yurO Uncharacterized ABC transporter extracellular-binding protein YurO, Bacillus subtilis

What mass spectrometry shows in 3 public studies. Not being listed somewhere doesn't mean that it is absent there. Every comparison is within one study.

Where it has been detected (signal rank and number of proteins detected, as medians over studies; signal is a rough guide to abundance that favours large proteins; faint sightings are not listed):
* cultured cells	#1000 of 1900 (2 studies, 590 to 1400)

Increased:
* pellicle biofilm of Bacillus subtilis NCIB 3610 | 20 h vs 8 h of biofilm growth | 63× (n=3)
* pellicle biofilm of Bacillus subtilis NCIB 3610 | 32 h vs 8 h of biofilm growth | 120× (n=3)